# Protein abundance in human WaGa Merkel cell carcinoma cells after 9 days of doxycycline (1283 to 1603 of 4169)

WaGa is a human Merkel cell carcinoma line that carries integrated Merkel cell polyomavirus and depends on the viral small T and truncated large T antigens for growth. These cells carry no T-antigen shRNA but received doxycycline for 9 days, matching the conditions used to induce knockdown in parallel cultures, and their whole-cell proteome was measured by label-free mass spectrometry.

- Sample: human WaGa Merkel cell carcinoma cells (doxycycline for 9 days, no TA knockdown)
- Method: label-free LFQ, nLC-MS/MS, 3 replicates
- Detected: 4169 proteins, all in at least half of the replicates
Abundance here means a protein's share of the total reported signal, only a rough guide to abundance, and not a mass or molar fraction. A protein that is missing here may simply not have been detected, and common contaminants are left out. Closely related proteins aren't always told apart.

Electron transfer flavoprotein-ubiquinone oxidoreductase, mitochondrial (ETFDH): 110 ppm; NADH-cytochrome b5 reductase 2 (CYB5R2): 110 ppm; Sorting nexin-1 (SNX1): 110 ppm; RNA 3'-terminal phosphate cyclase (RTCA): 110 ppm; Aminoacyl tRNA synthase complex-interacting multifunctional protein 2 (AIMP2): 110 ppm; Delta-1-pyrroline-5-carboxylate dehydrogenase, mitochondrial (ALDH4A1): 110 ppm; Serine/threonine-protein phosphatase CPPED1 (CPPED1): 110 ppm; Integrator complex subunit 3 (INTS3): 110 ppm; Neural cell adhesion molecule 1 (NCAM1): 110 ppm; Ribonuclease P protein subunit p30 (RPP30): 110 ppm; Gephyrin (GPHN): 110 ppm; Golgin subfamily A member 2 (GOLGA2): 110 ppm; Double-strand break repair protein MRE11 (MRE11): 110 ppm; ADP/ATP translocase 3 (SLC25A6): 110 ppm; Nuclear pore complex protein Nup160 (NUP160): 110 ppm; UBX domain-containing protein 7 (UBXN7): 110 ppm.
Serine/threonine-protein phosphatase 2A 56 kDa regulatory subunit delta isoform (PPP2R5D): 100 ppm; ELAV-like protein 2 (ELAVL2): 100 ppm; Kinesin-like protein KIF21A (KIF21A): 100 ppm; Clathrin interactor 1 (CLINT1): 100 ppm; S-phase kinase-associated protein 1 (SKP1): 100 ppm; DNA-directed RNA polymerases I, II, and III subunit RPABC3 (POLR2H): 100 ppm; Aspartate aminotransferase, cytoplasmic (GOT1): 100 ppm; Eukaryotic translation initiation factor 4H (EIF4H): 100 ppm; Transmembrane 9 superfamily member 3 (TM9SF3): 100 ppm; Nuclear pore complex protein Nup214 (NUP214): 100 ppm; DNA topoisomerase 2-alpha (TOP2A): 100 ppm; Hippocalcin-like protein 1 (HPCAL1): 100 ppm; SUN domain-containing protein 1 (SUN1): 100 ppm; Ribose-phosphate pyrophosphokinase 2 (PRPS2): 100 ppm; Phosphoribosylformylglycinamidine synthase (PFAS): 100 ppm; Double-stranded RNA-binding protein Staufen homolog 1 (STAU1): 100 ppm.
Actin-related protein 2/3 complex subunit 3 (ARPC3): 100 ppm; Cyclin-dependent kinase 11B (CDK11B/CDK11A): 100 ppm; Interferon-inducible double-stranded RNA-dependent protein kinase activator A (PRKRA): 100 ppm; Small ribosomal subunit protein uS12 (RPS23): 100 ppm; Lysophosphatidylcholine acyltransferase 1 (LPCAT1): 100 ppm; Succinate--CoA ligase [ADP/GDP-forming] subunit alpha, mitochondrial (SUCLG1): 100 ppm; Aspartate--tRNA ligase, mitochondrial (DARS2): 100 ppm; CD2-associated protein (CD2AP): 100 ppm; NAD(P)H-hydrate epimerase (NAXE): 100 ppm; B-cell receptor-associated protein 31 (BCAP31): 100 ppm; PDZ and LIM domain protein 1 (PDLIM1): 100 ppm; Src substrate cortactin (CTTN): 100 ppm; Ubiquitin-like domain-containing CTD phosphatase 1 (UBLCP1): 100 ppm; 3-beta-hydroxysteroid-Delta(8),Delta(7)-isomerase (EBP): 100 ppm; RNA-binding protein with serine-rich domain 1 (RNPS1): 100 ppm; Insulin-like growth factor-binding protein 2 (IGFBP2): 100 ppm.
Cysteine and glycine-rich protein 1 (CSRP1): 100 ppm; Dihydropyrimidinase-related protein 4 (DPYSL4): 100 ppm; Neurolysin, mitochondrial (NLN): 100 ppm; Solute carrier family 2, facilitated glucose transporter member 1 (SLC2A1): 100 ppm; Ataxin-2-like protein (ATXN2L): 100 ppm; Nucleoporin NUP188 (NUP188): 100 ppm; N-acetylgalactosamine kinase (GALK2): 100 ppm; Prenylcysteine oxidase 1 (PCYOX1): 100 ppm; General transcription factor 3C polypeptide 5 (GTF3C5): 100 ppm; Mitochondrial import inner membrane translocase subunit Tim9 (TIMM9): 100 ppm; Tachykinin-3 (TAC3): 100 ppm; SWI/SNF-related matrix-associated actin-dependent regulator of chromatin subfamily B member 1 (SMARCB1): 100 ppm; Parafibromin (CDC73): 100 ppm; Inosine triphosphate pyrophosphatase (ITPA): 99 ppm; Eukaryotic translation initiation factor 3 subunit H (EIF3H): 99 ppm; RNA-binding protein FXR1 (FXR1): 99 ppm.
Protein ERGIC-53 (LMAN1): 99 ppm; Ribosomal L1 domain-containing protein 1 (RSL1D1): 99 ppm; Tubulin gamma-1 chain (TUBG1/TUBG2): 99 ppm; Interferon-induced, double-stranded RNA-activated protein kinase (EIF2AK2): 99 ppm; NADH dehydrogenase [ubiquinone] 1 alpha subcomplex subunit 13 (NDUFA13): 99 ppm; CD81 antigen (CD81): 99 ppm; Costars family protein ABRACL (ABRACL): 99 ppm; THO complex subunit 1 (THOC1): 98 ppm; Lysine-specific demethylase 3B (KDM3B): 98 ppm; Small ribosomal subunit protein mS29 (DAP3): 98 ppm; C-Jun-amino-terminal kinase-interacting protein 4 (SPAG9): 98 ppm; V-type proton ATPase subunit H (ATP6V1H): 98 ppm; GTP:AMP phosphotransferase AK3, mitochondrial (AK3): 98 ppm; Casein kinase II subunit beta (CSNK2B): 98 ppm; Rho guanine nucleotide exchange factor 10-like protein (ARHGEF10L): 98 ppm; F-actin-capping protein subunit alpha-2 (CAPZA2): 98 ppm.
Signal peptidase complex catalytic subunit SEC11A (SEC11A): 97 ppm; Vacuolar protein sorting-associated protein 45 (VPS45): 97 ppm; Glucose 1,6-bisphosphate synthase (PGM2L1): 97 ppm; TIP41-like protein (TIPRL): 97 ppm; Cyclin-dependent kinase 4 (CDK4): 97 ppm; COMM domain-containing protein 9 (COMMD9): 97 ppm; Cartilage-associated protein (CRTAP): 96 ppm; Protein S100-A1 (S100A1): 96 ppm; Septin-11 (SEPTIN11): 96 ppm; AP-1 complex subunit mu-1 (AP1M1): 96 ppm; Coiled-coil and C2 domain-containing protein 1A (CC2D1A): 96 ppm; Protein TFG (TFG): 96 ppm; AP-2 complex subunit mu (AP2M1): 96 ppm; Histone H1.0 (H1-0): 96 ppm; Acylamino-acid-releasing enzyme (APEH): 96 ppm; Lysosomal alpha-glucosidase (GAA): 95 ppm.
Pre-mRNA-processing factor 17 (CDC40): 95 ppm; Serine hydroxymethyltransferase, cytosolic (SHMT1): 95 ppm; Vacuolar protein sorting-associated protein 26A (VPS26A): 95 ppm; Splicing factor 3B subunit 5 (SF3B5): 95 ppm; REST corepressor 1 (RCOR1): 95 ppm; Cleavage and polyadenylation specificity factor subunit 7 (CPSF7): 95 ppm; 5'-nucleotidase domain-containing protein 2 (NT5DC2): 95 ppm; Spermine synthase (SMS): 95 ppm; N-alpha-acetyltransferase 10 (NAA10): 95 ppm; Integrin beta-1 (ITGB1): 94 ppm; Glutathione S-transferase omega-1 (GSTO1): 94 ppm; Aminopeptidase B (RNPEP): 94 ppm; Replication factor C subunit 2 (RFC2): 94 ppm; Enoyl-CoA delta isomerase 1, mitochondrial (ECI1): 94 ppm; Argininosuccinate synthase (ASS1): 94 ppm; Cap-specific mRNA (nucleoside-2'-O-)-methyltransferase 1 (CMTR1): 94 ppm.
Splicing factor 45 (RBM17): 93 ppm; E3 ubiquitin-protein ligase RING1 (RING1): 93 ppm; General transcription factor IIF subunit 2 (GTF2F2): 93 ppm; Myristoylated alanine-rich C-kinase substrate (MARCKS): 93 ppm; Proteasome activator complex subunit 3 (PSME3): 93 ppm; HEAT repeat-containing protein 1 (HEATR1): 93 ppm; Eukaryotic translation initiation factor 3 subunit G (EIF3G): 93 ppm; NADPH--cytochrome P450 reductase (POR): 93 ppm; L-2-hydroxyglutarate dehydrogenase, mitochondrial (L2HGDH): 93 ppm; Ethylmalonyl-CoA decarboxylase (ECHDC1): 93 ppm; Large ribosomal subunit protein bL12m (MRPL12): 93 ppm; Proteolipid protein 2 (PLP2): 93 ppm; Carboxypeptidase D (CPD): 93 ppm; ADP-ribose glycohydrolase MACROD1 (MACROD1): 92 ppm; Galactokinase (GALK1): 92 ppm; PRA1 family protein 3 (ARL6IP5): 92 ppm.
Zinc phosphodiesterase ELAC protein 2 (ELAC2): 92 ppm; Jupiter microtubule associated homolog 1 (JPT1): 92 ppm; Translation initiation factor eIF2B subunit gamma (EIF2B3): 92 ppm; Serine/threonine-protein kinase OSR1 (OXSR1): 92 ppm; Crk-like protein (CRKL): 91 ppm; U6 snRNA-associated Sm-like protein LSm2 (LSM2): 91 ppm; Adenosine 5'-monophosphoramidase HINT2 (HINT2): 91 ppm; Mitochondrial import inner membrane translocase subunit Tim13 (TIMM13): 91 ppm; Extended synaptotagmin-2 (ESYT2): 91 ppm; Mediator of DNA damage checkpoint protein 1 (MDC1): 91 ppm; Reticulon-4 (RTN4): 91 ppm; THO complex subunit 6 (THOC6): 91 ppm; Small ribosomal subunit protein mS39 (PTCD3): 91 ppm; CUGBP Elav-like family member 1 (CELF1): 91 ppm; Serine/threonine-protein phosphatase PGAM5, mitochondrial (PGAM5): 91 ppm; AT-rich interactive domain-containing protein 1A (ARID1A): 91 ppm.
SRSF protein kinase 1 (SRPK1): 91 ppm; Tyrosine-protein kinase BAZ1B (BAZ1B): 91 ppm; RNA-binding protein 10 (RBM10): 90 ppm; Coronin-7 (CORO7): 90 ppm; Annexin A7 (ANXA7): 90 ppm; 28 kDa heat- and acid-stable phosphoprotein (PDAP1): 90 ppm; Peptidyl-prolyl cis-trans isomerase FKBP2 (FKBP2): 90 ppm; Methylcrotonoyl-CoA carboxylase beta chain, mitochondrial (MCCC2): 90 ppm; Epithelial splicing regulatory protein 1 (ESRP1): 90 ppm; Protein FAM50A (FAM50A): 90 ppm; Biliverdin reductase A (BLVRA): 90 ppm; Protein canopy homolog 3 (CNPY3): 90 ppm; DnaJ homolog subfamily C member 11 (DNAJC11): 90 ppm; Ubiquitin carboxyl-terminal hydrolase 15 (USP15): 90 ppm; Bromodomain-containing protein 4 (BRD4): 89 ppm; Ribonuclease T2 (RNASET2): 89 ppm.
Protein phosphatase 3 catalytic subunit alpha (PPP3CA): 89 ppm; Protein VAC14 homolog (VAC14): 89 ppm; 5'-3' exonuclease PLD3 (PLD3): 89 ppm; Nucleoporin SEH1 (SEH1L): 89 ppm; DNA-directed RNA polymerase I subunit RPA1 (POLR1A): 89 ppm; Heat shock 70 kDa protein 4L (HSPA4L): 89 ppm; tRNA (adenine(58)-N(1))-methyltransferase catalytic subunit TRMT61A (TRMT61A): 89 ppm; Protein LSM14 homolog A (LSM14A): 89 ppm; Pre-mRNA-splicing factor SYF1 (XAB2): 89 ppm; Cytoplasmic aconitate hydratase (ACO1): 88 ppm; RNA cytidine acetyltransferase (NAT10): 88 ppm; Protein Red (IK): 88 ppm; Nucleobindin-2 (NUCB2): 88 ppm; Twinfilin-2 (TWF2): 88 ppm; EKC/KEOPS complex subunit TP53RK (TP53RK): 88 ppm; Presequence protease, mitochondrial (PITRM1): 88 ppm.
Negative elongation factor A (NELFA): 88 ppm; Charged multivesicular body protein 4b (CHMP4B): 88 ppm; Treacle protein (TCOF1): 88 ppm; Transmembrane protein 43 (TMEM43): 87 ppm; Catalase (CAT): 87 ppm; Transcription factor BTF3 (BTF3): 87 ppm; mRNA cap guanine-N(7) methyltransferase (RNMT): 87 ppm; Isocitrate dehydrogenase [NAD] subunit beta, mitochondrial (IDH3B): 87 ppm; Cytochrome b-c1 complex subunit 7 (UQCRB): 87 ppm; EKC/KEOPS complex subunit GON7 (GON7): 87 ppm; Plastin-3 (PLS3): 87 ppm; Rho guanine nucleotide exchange factor 2 (ARHGEF2): 87 ppm; Ubiquitin carboxyl-terminal hydrolase 10 (USP10): 87 ppm; Small ubiquitin-related modifier 1 (SUMO1/SUMO1P1): 86 ppm; Ubiquinone biosynthesis monooxygenase COQ6, mitochondrial (COQ6): 86 ppm; DnaJ homolog subfamily C member 8 (DNAJC8): 86 ppm.
Small ribosomal subunit protein uS19 (RPS15): 86 ppm; Tudor-interacting repair regulator protein (NUDT16L1): 86 ppm; Translation initiation factor eIF2B subunit epsilon (EIF2B5): 86 ppm; N-alpha-acetyltransferase 25, NatB auxiliary subunit (NAA25): 86 ppm; UDP-N-acetylglucosamine--peptide N-acetylglucosaminyltransferase 110 kDa subunit (OGT): 86 ppm; Gelsolin (GSN): 86 ppm; DNA fragmentation factor subunit alpha (DFFA): 86 ppm; TP53-binding protein 1 (TP53BP1): 85 ppm; Insulinoma-associated protein 1 (INSM1): 85 ppm; Epidermal growth factor receptor substrate 15-like 1 (EPS15L1): 85 ppm; Rabankyrin-5 (ANKFY1): 85 ppm; Nuclear inhibitor of protein phosphatase 1 (PPP1R8): 85 ppm; Required for meiotic nuclear division protein 1 homolog (RMND1): 85 ppm; BOS complex subunit NCLN (NCLN): 85 ppm; LanC-like protein 2 (LANCL2): 85 ppm; Pre-rRNA-processing protein TSR1 homolog (TSR1): 85 ppm.
Heme-binding protein 2 (HEBP2): 84 ppm; Transcriptional repressor protein YY1 (YY1): 84 ppm; Lysosomal acid lipase/cholesteryl ester hydrolase (LIPA): 84 ppm; Programmed cell death protein 10 (PDCD10): 84 ppm; Mitochondrial disaggregase (CLPB): 84 ppm; RNA polymerase II-associated factor 1 homolog (PAF1): 84 ppm; A-kinase anchor protein 8-like (AKAP8L): 84 ppm; Programmed cell death protein 4 (PDCD4): 84 ppm; Phosphatidylinositol-3-phosphatase SAC1 (SACM1L): 84 ppm; Mannosyl-oligosaccharide glucosidase (MOGS): 83 ppm; Small ribosomal subunit protein uS9m (MRPS9): 83 ppm; 3-hydroxyisobutyrate dehydrogenase, mitochondrial (HIBADH): 83 ppm; Glycerol kinase (GK/GK3): 83 ppm; ADP-ribosylation factor-like protein 3 (ARL3): 83 ppm; Recombining binding protein suppressor of hairless (RBPJ): 83 ppm; Large ribosomal subunit protein eL31 (RPL31): 83 ppm.
RNA polymerase-associated protein CTR9 homolog (CTR9): 83 ppm; V-type proton ATPase subunit C 1 (ATP6V1C1): 83 ppm; E3 ubiquitin-protein ligase TRIM33 (TRIM33): 83 ppm; Serine hydrolase RBBP9 (RBBP9): 83 ppm; Rho guanine nucleotide exchange factor 1 (ARHGEF1): 82 ppm; Large ribosomal subunit protein eL34 (RPL34): 82 ppm; Signal recognition particle receptor subunit alpha (SRPRA): 82 ppm; MMS19 nucleotide excision repair protein homolog (MMS19): 82 ppm; ATP synthase mitochondrial F1 complex assembly factor 2 (ATPAF2): 82 ppm; Small ribosomal subunit protein mS22 (MRPS22): 82 ppm; Coiled-coil-helix-coiled-coil-helix domain-containing protein 2 (CHCHD2/CHCHD2P9): 82 ppm; Large ribosomal subunit protein mL37 (MRPL37): 82 ppm; Saccharopine dehydrogenase-like oxidoreductase (SCCPDH): 82 ppm; Glomulin (GLMN): 81 ppm; Adenine phosphoribosyltransferase (APRT): 81 ppm; Probable cysteine--tRNA ligase, mitochondrial (CARS2): 81 ppm.
Leucine--tRNA ligase, mitochondrial (LARS2): 81 ppm; Serine/threonine-protein kinase SMG1 (SMG1): 81 ppm; E3 ubiquitin-protein ligase TRIM23 (TRIM23): 81 ppm; Disintegrin and metalloproteinase domain-containing protein 10 (ADAM10): 81 ppm; Zinc finger CCCH-type antiviral protein 1 (ZC3HAV1): 81 ppm; cAMP-dependent protein kinase type I-alpha regulatory subunit (PRKAR1A): 81 ppm; Cyclin-dependent kinase 2 (CDK2): 80 ppm; CDKN2A-interacting protein (CDKN2AIP): 80 ppm; Oxysterol-binding protein-related protein 3 (OSBPL3): 80 ppm; Protein BUD31 homolog (BUD31): 80 ppm; Coronin-1A (CORO1A): 80 ppm; Inverted formin-2 (INF2): 80 ppm; Maleylacetoacetate isomerase (GSTZ1): 79 ppm; ATP-dependent DNA/RNA helicase DHX36 (DHX36): 79 ppm; Serine/threonine-protein kinase 38 (STK38): 79 ppm; Ubiquitin-conjugating enzyme E2 L3 (UBE2L3/UBE2L5): 79 ppm.
Large ribosomal subunit protein mL44 (MRPL44): 79 ppm; Ferritin heavy chain (FTH1): 79 ppm; dCTP pyrophosphatase 1 (DCTPP1): 79 ppm; Transport and Golgi organization protein 1 homolog (MIA3): 78 ppm; SH3 domain-binding glutamic acid-rich-like protein 3 (SH3BGRL3): 78 ppm; Tubulin-specific chaperone C (TBCC): 78 ppm; Synaptotagmin-1 (SYT1): 78 ppm; Shootin-1 (SHTN1): 78 ppm; SR-related and CTD-associated factor 4 (SCAF4): 78 ppm; Secretory carrier-associated membrane protein 1 (SCAMP1): 78 ppm; Malonate--CoA ligase ACSF3, mitochondrial (ACSF3): 78 ppm; Hydroxyacylglutathione hydrolase, mitochondrial (HAGH): 78 ppm; LEM domain-containing protein 2 (LEMD2): 77 ppm; Succinate--CoA ligase [GDP-forming] subunit beta, mitochondrial (SUCLG2): 77 ppm; Protein disulfide-isomerase TMX3 (TMX3): 77 ppm; Telomeric repeat-binding factor 2-interacting protein 1 (TERF2IP): 77 ppm.
Ubiquitin-protein ligase E3A (UBE3A): 77 ppm; Serine/arginine-rich splicing factor 9 (SRSF9): 77 ppm; 26S proteasome non-ATPase regulatory subunit 9 (PSMD9): 77 ppm; Protein RRP5 homolog (PDCD11): 77 ppm; Isoaspartyl peptidase/L-asparaginase (ASRGL1): 77 ppm; Atlastin-1 (ATL1): 77 ppm; Pogo transposable element with ZNF domain (POGZ): 77 ppm; MYG1 exonuclease (MYG1): 77 ppm; BAG family molecular chaperone regulator 5 (BAG5): 77 ppm; TBC1 domain family member 24 (TBC1D24): 77 ppm; Beta-hexosaminidase subunit beta (HEXB): 76 ppm; Protein CIP2A (CIP2A): 76 ppm; Constitutive coactivator of PPAR-gamma-like protein 1 (FAM120A): 76 ppm; Copine-1 (CPNE1): 76 ppm; Synaptobrevin homolog YKT6 (YKT6): 76 ppm; DNA polymerase delta subunit 2 (POLD2): 76 ppm.
Nuclear factor 1 B-type (NFIB): 76 ppm; Ras-related protein Ral-A (RALA): 75 ppm; SWI/SNF-related matrix-associated actin-dependent regulator of chromatin subfamily D member 1 (SMARCD1): 75 ppm; ATP-dependent Clp protease proteolytic subunit, mitochondrial (CLPP): 75 ppm; Isopentenyl-diphosphate Delta-isomerase 1 (IDI1): 75 ppm; Mitochondrial Rho GTPase 2 (RHOT2): 75 ppm; Protein transport protein Sec16A (SEC16A): 75 ppm; Coatomer subunit zeta-1 (COPZ1): 75 ppm; Elongator complex protein 1 (ELP1): 75 ppm; GDP-fucose protein O-fucosyltransferase 1 (POFUT1): 75 ppm; Cullin-4A (CUL4A): 75 ppm; General transcription factor 3C polypeptide 1 (GTF3C1): 75 ppm; GTPase-activating protein and VPS9 domain-containing protein 1 (GAPVD1): 74 ppm; Large ribosomal subunit protein bL19m (MRPL19): 74 ppm; Superkiller complex protein 8 (SKIC8): 74 ppm; Transmembrane 9 superfamily member 4 (TM9SF4): 74 ppm.
Developmentally-regulated GTP-binding protein 1 (DRG1): 74 ppm; Hexokinase-2 (HK2): 74 ppm; Phosphomevalonate kinase (PMVK): 74 ppm; ADP-ribosylation factor 6 (ARF6): 74 ppm; Peroxisomal multifunctional enzyme type 2 (HSD17B4): 74 ppm; Epoxide hydrolase 1 (EPHX1): 73 ppm; NADH dehydrogenase [ubiquinone] 1 beta subcomplex subunit 10 (NDUFB10): 73 ppm; Chromatin target of PRMT1 protein (CHTOP): 73 ppm; DNA-directed RNA polymerases I, II, and III subunit RPABC1 (POLR2E): 73 ppm; Proteasome assembly chaperone 1 (PSMG1): 73 ppm; Elongation factor-like GTPase 1 (EFL1): 73 ppm; Mitochondrial dicarboxylate carrier (SLC25A10): 73 ppm; AH receptor-interacting protein (AIP): 73 ppm; E3 ubiquitin-protein ligase BRE1B (RNF40): 72 ppm; Protein AHNAK2 (AHNAK2): 72 ppm; Mitochondrial intermediate peptidase (MIPEP): 72 ppm.
Pre-mRNA-splicing factor ATP-dependent RNA helicase DHX16 (DHX16): 72 ppm.